**Metabolite changes in human MDS-L cells after 24 h of 1 nM OT82 (NAMPT inhibitor), negative mode**

MDS-L cells, derived from high-risk myelodysplastic syndrome, were exposed for 24 h to a low dose of OT82 or to DMSO. OT82 inhibits NAMPT, the enzyme that recycles nicotinamide into NAD, so it depletes the NAD pool that glycolysis, the citric acid cycle and NADP synthesis depend on.

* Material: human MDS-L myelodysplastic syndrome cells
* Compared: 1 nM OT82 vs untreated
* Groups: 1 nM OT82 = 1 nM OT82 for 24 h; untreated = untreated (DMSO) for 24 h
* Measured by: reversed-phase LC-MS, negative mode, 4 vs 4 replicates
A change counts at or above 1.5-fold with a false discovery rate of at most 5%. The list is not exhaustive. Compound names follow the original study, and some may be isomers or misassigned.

Of 67 compounds compared, 6 were higher and 1 lower in “1 nM OT82” than in “untreated”.

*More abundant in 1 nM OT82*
compound,fold change,consistent replicates,q
Sugar alcohol,3.1-fold,4/4,3e-05
Hexose phosphate,2.9-fold,4/4,3e-05
"Fructose 1,6-bisphosphate",2.6-fold,4/4,0.0001
Lactic acid,1.7-fold,4/4,0.007
Malic acid,1.6-fold,4/4,0.002
Fumaric acid,1.6-fold,4/4,0.004

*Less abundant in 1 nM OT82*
compound,fold change,consistent replicates,q
NADP+,2.4-fold,4/4,0.007

Even at this low dose, hexose phosphate and fructose 1,6-bisphosphate rise about threefold, while NADP+, which cells make by phosphorylating NAD+, falls 2.4-fold. Malate and fumarate also rise modestly.